Canis lupus KPNB1 Karyopherin subunit beta 1 [F6X637]

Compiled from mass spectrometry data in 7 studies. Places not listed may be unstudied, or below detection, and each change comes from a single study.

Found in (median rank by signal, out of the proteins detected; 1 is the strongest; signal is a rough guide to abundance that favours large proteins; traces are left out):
endothelial colony-forming cells; rank 420 of 7200 (1 study)
MDCK cells (Canis lupus familiaris with Influenza A virus); rank 180 of 1300 (1 study)
SI-6 cells (Canis lupus familiaris with Influenza A virus); rank 220 of 1300 (1 study)
mammary tumor; rank 290 of 2000 (1 study)

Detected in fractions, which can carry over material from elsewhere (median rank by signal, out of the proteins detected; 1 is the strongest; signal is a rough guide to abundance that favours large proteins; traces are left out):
adipose-derived mesenchymal stem cells, culture medium; rank 160 of 580 (2 studies, 110 to 210)
dog uterine stromal cells, extracellular vesicles; rank 320 of 2200 (1 study)
ileum, mucus; rank 670 of 3100 (1 study)
jejunum, mucus; rank 750 of 3500 (1 study)
proximal colon, mucus; rank 730 of 3200 (1 study)
duodenum, mucus; rank 810 of 3300 (1 study)
cecum, mucus; rank 780 of 2700 (1 study)
distal colon, mucus; rank 910 of 3600 (1 study)